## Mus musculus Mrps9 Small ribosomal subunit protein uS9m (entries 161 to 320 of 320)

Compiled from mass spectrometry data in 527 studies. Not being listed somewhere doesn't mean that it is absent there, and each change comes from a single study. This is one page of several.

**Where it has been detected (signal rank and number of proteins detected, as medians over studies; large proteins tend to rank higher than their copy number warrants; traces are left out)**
cortical cultures (Mus musculus with Human alphaherpesvirus 1) [#2500 of 4100 (1 study)]
spermatogonia [#3000 of 5900 (2 studies, 2800 to 3200)]
AML cells [#2900 of 5600 (1 study)]
MEF cells [#2800 of 5100 (1 study)]
pancreatic epithelial cells [#2800 of 5400 (1 study)]
spleen [#3300 of 7000 (10 studies, middle half 2200 to 3600)]
pancreatic cancer cells [#3300 of 7100 (1 study)]
spinal cord stem cell cultures [#2700 of 4900 (1 study)]
testis [#3500 of 7800 (4 studies, 2600 to 4300)]
gonadal white adipocytes [#3400 of 7600 (1 study)]
bone marrow pro/pre-B cells [#2600 of 4200 (1 study)]
pancreatic islets [#3700 of 8400 (3 studies, 3100 to 4300)]
submandibular gland [#2500 of 3900 (1 study)]
nucleus accumbens [#2900 of 5400 (1 study)]
preosteoclasts [#3000 of 5600 (1 study)]
γδT17 cells [#3200 of 6100 (1 study)]
lineage-negative bone marrow cells [#2600 of 4000 (1 study)]
hippocampus [#3100 of 5700 (18 studies, middle half 2900 to 3400)]
ovary [#3400 of 6900 (2 studies)]
epididymal white adipose tissue [#3100 of 5500 (4 studies, 2100 to 3800)]
lung tumor [#2900 of 5000 (2 studies, 2100 to 3700)]
pericytes [#2900 of 5000 (1 study)]
sciatic nerve [#3300 of 6400 (3 studies, 2800 to 4400)]
glomeruli [#4100 of 9700 (1 study)]
bone marrow monocytes [#2700 of 4100 (1 study)]
sperm [#2900 of 4700 (2 studies, 2400 to 3300)]
brain endothelial cells [#3300 of 6400 (2 studies, 2400 to 4300)]
spinal cord neural stem cells [#3100 of 5400 (1 study)]
aorta [#2900 of 4800 (1 study)]
embryonic cerebral cortex [#3300 of 6200 (2 studies, 3200 to 3400)]
hypothalamus [#3600 of 7100 (2 studies, 3400 to 3800)]
Hoxb8-derived neutrophils [#2700 of 3900 (1 study)]
subcutaneous white adipose tissue [#3300 of 6100 (3 studies, 2800 to 3700)]
dentate gyrus [#3000 of 4700 (1 study)]
round spermatids [#3400 of 6100 (2 studies, 3200 to 3600)]
marginal zone B cells [#3000 of 4900 (1 study)]
splenic marginal zone B cells [#3100 of 4900 (1 study)]
neocortex [#3100 of 5100 (1 study)]
full-grown oocytes [#2800 of 4200 (1 study)]
splenic red pulp macrophages [#3500 of 6400 (1 study)]
gonadal adipose tissue [#3600 of 6400 (1 study)]
thymus [#4000 of 7800 (3 studies, 1500 to 4600)]
striatum [#3600 of 6100 (6 studies, 2300 to 4300)]
retina [#4000 of 7300 (3 studies, 3100 to 4900)]
forebrain excitatory neurons [#3200 of 4700 (1 study)]
bone marrow inflammatory monocytes [#3900 of 6700 (1 study)]
cerebellum [#3900 of 6600 (5 studies, 3600 to 4400)]
neural retina [#3800 of 6200 (2 studies, 3300 to 4300)]
frontal cortex [#3600 of 5400 (2 studies, 2800 to 4300)]
lung [#3900 of 6500 (10 studies, middle half 3200 to 4200)]
bone marrow [#4300 of 7600 (2 studies, 3900 to 4600)]
cultured microglia [#4200 of 7000 (1 study)]
spinal cord macrophages [#4600 of 8400 (1 study)]
peritoneal macrophages [#4200 of 6800 (1 study)]
microglia [#4200 of 6800 (4 studies, 1700 to 5000)]
CGR8 cells [#4000 of 6000 (1 study)]
blood myeloid cells [#4100 of 6000 (1 study)]
paw skin [#4500 of 6900 (2 studies, 4200 to 4800)]
kidney glomerulus [#6100 of 8800 (1 study)]

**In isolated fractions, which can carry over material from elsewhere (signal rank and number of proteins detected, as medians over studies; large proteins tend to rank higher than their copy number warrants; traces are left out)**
macrophages, ribosomes [#160 of 1400 (1 study)]
heart left ventricle, soluble fraction [#470 of 3800 (1 study)]
heart, mitochondria [#330 of 1500 (4 studies, 250 to 410)]
brown adipose tissue, mitochondria [#590 of 4300 (1 study)]
neocortex, 80S ribosomes [#420 of 2200 (1 study)]
hippocampus, autophagic vesicles [#430 of 1800 (1 study)]
brown adipocytes, mitochondria [#680 of 3200 (1 study)]
neocortex, polysomes [#560 of 2000 (1 study)]
stem cells, chromatin [#980 of 4300 (1 study)]
mesothelial cells, membranes [#1200 of 6000 (1 study)]
embryonic stem cells, nuclear extract [#1100 of 3800 (1 study)]
bone marrow, membranes [#1700 of 8500 (1 study)]
small intestinal epithelial cells, membranes [#1500 of 6400 (1 study)]
C2C12 cells, cytoplasm [#1600 of 6900 (1 study)]
embryonic stem cells, nucleus [#1800 of 6700 (1 study)]
liver, cytoplasm [#1800 of 6600 (1 study)]
hippocampus, synaptosomes [#2400 of 8100 (1 study)]

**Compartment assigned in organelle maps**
mitochondrion [cortical neurons, primary neurons, liver, E14TG2a cells]

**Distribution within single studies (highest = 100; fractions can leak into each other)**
right ventricle 100, left ventricle 90, left atrium 62, right atrium 46
kidney 100, lung 26, thymus 17, spleen 9
BV-2 cells 100, cultured microglia 21, microglia 8
kidney 100, liver 87, brain 47
heart 100, kidney 76, large intestine 63, liver 51, down to lung 17
fractions of 4T1 cells: motile vesicles 100, blebbisomes 61, 2800 g pellet 15, large extracellular vesicles 4, down to small extracellular vesicles 1

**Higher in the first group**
LPS + IL-4 stimulation vs naive [primary B cells from mouse lymph nodes, activated in culture]: 2.6× (n=3)
activated vs naive [primary B cells from mouse lymph nodes]: 1.5× (n=3)
LPS and IL-4 (24 h) vs naive [CD19+ B cells sorted from lymph nodes of adult C57BL/6 mice]: 1.5× (n=3)
anti-CD40 + IL-4 (40 h) vs naive [B cells purified from lymph nodes of adult C57BL/6 mice]: 1.9× (n=3)
anti-IgM (40 h) vs naive [B cells purified from lymph nodes of adult C57BL/6 mice]: 1.9× (n=3)
anti-IgM + anti-CD40 (40 h) vs naive [B cells purified from lymph nodes of adult C57BL/6 mice]: 2.1× (n=3)
anti-IgM + anti-CD40 + IL-4 (40 h) vs naive [B cells purified from lymph nodes of adult C57BL/6 mice]: 2.1× (n=3)
anti-IgM + IL-4 (40 h) vs naive [B cells purified from lymph nodes of adult C57BL/6 mice]: 2× (n=3)
CD3/CD28 stimulation for 48 h vs not stimulated, Foxk1 knockout [CD8+ T cells from wild-type mice]: 2× (n=4)
CYLD-deficient vs wild-type, day 3 of reprogramming [mouse embryonic fibroblasts and early iPSC colonies during reprogramming with Yamanaka factors]: 1.7× (n=3)
CYLD-deficient vs wild-type, day 4 of reprogramming [mouse embryonic fibroblasts and early iPSC colonies during reprogramming with Yamanaka factors]: 1.7× (n=3)
Lonp1 siRNA knockdown (48 h) vs non-targeting siRNA [immortalized mouse embryonic fibroblasts]: 1.7× (n=3)
Clpp knockout plus Lonp1 knockdown vs control [immortalized mouse embryonic fibroblasts]: 2.1× (n=3)
Lonp1 siRNA knockdown vs non-targeting siRNA, both in Clpp knockout cells [immortalized mouse embryonic fibroblasts]: 1.7× (n=3)
RAPIDASH eluate vs sucrose cushion pellet [ribosome-associated proteins enriched by RAPIDASH from mouse E14 embryonic stem cells vs ribosome-containing sucrose cushion pellet from mouse E14 embryonic stem cells]: 1.4× (n=3)
COX10 knockout vs wild type [gastrocnemius muscle of adult male mice]: 5.7× (n=3)
Mterf4 knockout vs control [Percoll-purified mitochondria from hearts of mice]: 4.1× (n=4)
Lrpprc knockout vs control [Percoll-purified mitochondria from hearts of mice]: 2.8× (n=3)
Lrpprc knockout vs control at 7 weeks of age [Percoll-purified mitochondria from hearts of mice]: 1.9× (n=4)
Slirp knockout vs wild type [Percoll-purified heart mitochondria of 12-week-old C57BL/6N mice]: 1.5× (n=5)
cardiomyocyte Rhot1/2 knockout vs control, at 4 weeks of age [left ventricular heart tissue of mice with cardiomyocyte-selective Rhot1/2 deletion or controls]: 1.6× (n=6)
hypoxia (10% O2) 48 h vs normoxia [mouse HL-1 cardiomyocyte cells]: 3.9× (n=3)
4 weeks vs 1 week of age [kidney of C57BL/6J mice]: 1.6× (n=10)
liver-specific Lonp1 knockout vs wild type [liver of mice]: 1.6× (n=3)
4F mini-oocytes (day 21) vs in vivo fully grown oocytes [oocyte-like cells (mini-oocytes) induced in culture from mouse embryonic stem cells vs fully grown oocytes collected from ovaries of mice]: 3.4× (n=3)
8F mini-oocytes (day 21) vs in vivo fully grown oocytes [oocyte-like cells (mini-oocytes) induced in culture from mouse embryonic stem cells vs fully grown oocytes collected from ovaries of mice]: 2.8× (n=3)
24 h 2D culture of primary hepatocytes vs whole liver [primary hepatocytes isolated from liver of adult male C57BL/6NTac mice and 2D-cultured vs liver of adult male C57BL/6NTac mice]: 4.6× (n=8)
cold (5 °C) vs thermoneutral (30 °C), 3 weeks [subcutaneous white adipose tissue of male C57BL/6J mice]: 2.7× (n=5)
Mov10l1 conditional knockout vs littermate control [testes of adult mice]: 1.9× (n=5)

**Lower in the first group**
Lactobacillus reuteri lysate vs untreated, day 8 of differentiation [3T3-L1 adipocytes differentiated in culture]: 3.6× (n=4)
obese vs lean mice, ultracentrifugation-isolated AdEVs [adipocyte-derived extracellular vesicles from epididymal white adipose tissue of male C57BL/6J mice, isolated by ultracentrifugation]: 2× (n=4)
cold (6 °C) for 24 h vs thermoneutrality (30 °C) [crude mitochondrial fraction from brown adipose tissue of adult mice]: 1.6× (n=3)
Usp30 knockout vs wild type, IL-2 maintained [in vitro activated cytotoxic T lymphocytes from mouse, maintained in IL-2]: 2× (n=4)
Usp30 knockout vs wild type, both restimulated with anti-CD3 for 4.5 h [in vitro activated cytotoxic T lymphocytes from mouse, maintained in IL-2]: 2.4× (n=4)
1.5 mM IMT (48 h) vs untreated control [mouse embryonic fibroblasts]: 5.8× (n=4)
Ssbp1 knockout vs control [ultrapure mitochondria isolated from hearts of 17-week-old mice]: 1.7× (n=5)
heterozygous Chchd10 mutant knock-in vs wild type [heart tissue of mice]: 1.3× (n=4)
Polrmt knockout vs control [Percoll-purified mitochondria from hearts of mice]: 15× (n=9)
Tfam knockout vs control [Percoll-purified mitochondria from hearts of mice]: 14× (n=2)
Twnk knockout vs control [Percoll-purified mitochondria from hearts of mice]: 6.6× (n=3)
AAV wild-type Rbm20 vs PBS, in wild-type mice [hearts of mice]: 1.4× (n=4)
day 4 neutrophils vs day 0 progenitors, control cells [neutrophils differentiated from mouse Hoxb8 cells for 4 days vs mouse Hoxb8 cell-derived progenitors, before differentiation]: 1.8× (n=3)
Pam3CSK4 (100 ng/mL, 6 h) vs untreated [immortalized bone-marrow-derived macrophages from mice]: 1.8× (n=3)
Pam3CSK4 priming then transfected lipid IVa vs untreated [immortalized bone-marrow-derived macrophages from mice]: 2.3× (n=3)
unilateral ureteral obstruction vs sham operation [kidney of adult mice]: 2.9× (n=5)
IMT vs vehicle, both on a chow diet [liver tissue of adult male C57BL/6N mice on a chow diet]: 2.8× (n=3)
IMT vs vehicle, both on a high-fat diet [liver tissue of adult male C57BL/6N mice on a high-fat diet]: 4.3× (n=3)
IMT vs vehicle, both on a chow diet [ultrapure mitochondria isolated from liver of adult male C57BL/6N mice on a chow diet]: 6.1× (n=3)
IMT vs vehicle, both on a high-fat diet [ultrapure mitochondria isolated from liver of adult male C57BL/6N mice on a high-fat diet]: 6.8× (n=3)
hepatocyte-specific Atg7 knockout vs control [cytoplasmic fraction of livers from 3-month-old C57BL/6 mice]: 1.6×
Neisseria OMVs (50 µg/mL, 24 h) vs PBS [mouse macrophages in culture]: 1.5× (n=3)
postnatal day 15 vs day 10 [oocytes isolated from mouse ovaries]: 2.2× (n=6)
Pkp2 conditional knockout vs control [right ventricle of mice]: 1.5× (n=5)
CAG-TFAM overexpression vs control [skeletal muscle of C57BL/6N mice]: 3.6× (n=4)

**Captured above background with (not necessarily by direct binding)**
Twinkle-APEX2 vs empty vector [APEX2 proximity-labelling streptavidin pull-downs from mouse C2C12 myoblasts]: quantified only in Twinkle-APEX2 (n=3)
Twinkle-K320E-APEX2 vs empty vector [APEX2 proximity-labelling streptavidin pull-downs from mouse C2C12 myoblasts]: quantified only in K320E-APEX2 (n=3)
Klf2 pull-down vs control pull-down [nuclear extracts of mouse embryonic stem cells incubated with beads]: 3.5× (n=2, technical repeats)
BIN1 isoform 1-TurboID vs cytosolic TurboID proximity labeling [streptavidin pull-downs of TurboID-biotinylated proteins from hippocampus-cortex of adult C57BL/6J mice expressing TurboID in neurons after 5 days of biotin in drinking water]: 2.9× (n=9)
let-7c pull-down vs negative control RNA pull-down [RNA pull-downs from mouse Neuro-2a cells]: quantified only in let-7c (n=3)
let-7c pull-down vs beads alone [RNA pull-downs from mouse Neuro-2a cells]: quantified only in let-7c (n=3)
BIN1 isoform 1-TurboID vs cytosolic TurboID proximity labeling [streptavidin pull-downs of TurboID-biotinylated proteins from mouse N2a neuroblastoma cells stably expressing TurboID, labelled with 50 µM biotin for 30 min]: 13× (n=3)
SSBP1 antibody vs PABPC1 antibody [antibody-guided proximity-labeling pull-downs from mouse RAW264.7 macrophage cells]: 2.5× (n=3)
TurboID-TTP pull-down vs TurboID alone, both after LPS for 4 h [streptavidin pull-downs of biotinylated proteins from mouse RAW264.7 macrophage cells expressing TurboID]: 7.3× (n=3)
TurboID-TTP pull-down vs TurboID alone, both after epoxomicin for 4 h [streptavidin pull-downs of biotinylated proteins from mouse RAW264.7 macrophage cells expressing TurboID]: 3.7× (n=3)

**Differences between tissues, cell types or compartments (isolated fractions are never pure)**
MoVes vs small EVs [extracellular vesicles from mouse 4T1 breast cancer cells]: 210× higher (n=3)
MoVes vs large EVs [extracellular vesicles from mouse 4T1 breast cancer cells]: 18× higher (n=3)
heart vs brown adipose tissue [Mus musculus mitochondria]: 2.4× lower (n=5)
kidney vs brain [Mus musculus]: 2.1× higher (n=2)
liver vs brain [Mus musculus]: 1.8× higher (n=2)
lung vs kidney [Mus musculus]: 4.3× lower (n=3)
lung vs liver, ZT7 [Mus musculus nuclear extract]: 3.2× lower (n=3)
lung vs liver, ZT10 [Mus musculus nuclear extract]: 5.9× lower (n=3)
nucleus vs cytosol [mouse neural stem cells]: 1.7× higher (n=4)
right atrium vs right ventricle [heart tissue of mice]: 1.9× lower (n=3)
epithelial cell-enriched fraction vs whole jejunum tissue [Mus musculus]: 1.6× higher (n=9)
thymus vs spleen [Mus musculus]: 1.6× higher (n=3)

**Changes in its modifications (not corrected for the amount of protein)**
Y69 and/or T70 phosphorylation (Q9D7N3): pilocarpine-induced status epilepticus vs mock treatment, both 4 h after, diazepam given to both [hippocampus of adult male C57BL/6N mice]: 1.4× lower (n=4)